Macaca mulatta PCYOX1 (Prenylcysteine oxidase 1) [F7HQU2]

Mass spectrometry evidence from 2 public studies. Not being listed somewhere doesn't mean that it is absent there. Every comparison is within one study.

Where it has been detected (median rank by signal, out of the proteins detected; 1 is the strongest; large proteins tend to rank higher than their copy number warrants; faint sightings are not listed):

- pituitary gland [rank 450 of 7200 (1 study)]
- adrenal gland [rank 510 of 7100 (1 study)]
- fallopian tube [rank 590 of 6400 (1 study)]
- pancreas [rank 630 of 5300 (1 study)]
- liver [rank 630 of 4900 (1 study)]
- kidney [rank 750 of 5900 (1 study)]
- lung [rank 780 of 6200 (1 study)]
- thyroid gland [rank 720 of 5000 (1 study)]
- carotid artery [rank 710 of 4500 (1 study)]
- hypothalamus [rank 990 of 6100 (1 study)]
- entorhinal cortex [rank 470 of 1300 (1 study)]
- aortic arch [rank 940 of 4800 (1 study)]
- uterus [rank 940 of 4800 (1 study)]
- supramarginal gyrus [rank 1100 of 6200 (1 study)]
- stomach [rank 1100 of 6600 (1 study)]
- cecum [rank 1100 of 6500 (1 study)]
- frontal pole [rank 1100 of 6000 (1 study)]
- superior temporal gyrus [rank 1100 of 6000 (1 study)]
- duodenum [rank 1100 of 5900 (1 study)]
- hippocampus [rank 1200 of 5800 (1 study)]
- skin of back [rank 1200 of 5300 (1 study)]
- spleen [rank 1300 of 6400 (1 study)]
- ileocecum [rank 1300 of 5300 (1 study)]
- ovary [rank 1200 of 4400 (1 study)]
- primary visual cortex [rank 660 of 1200 (1 study)]
- dorsolateral prefrontal cortex [rank 670 of 1100 (1 study)]
- facial skin [rank 1300 of 3400 (1 study)]
- thymus [rank 1800 of 6800 (1 study)]
- femoral artery [rank 1400 of 3500 (1 study)]
- skeletal muscle [rank 1000 of 2000 (1 study)]
- heart [rank 1400 of 3300 (1 study)]
- femoral vein [rank 1800 of 3300 (1 study)]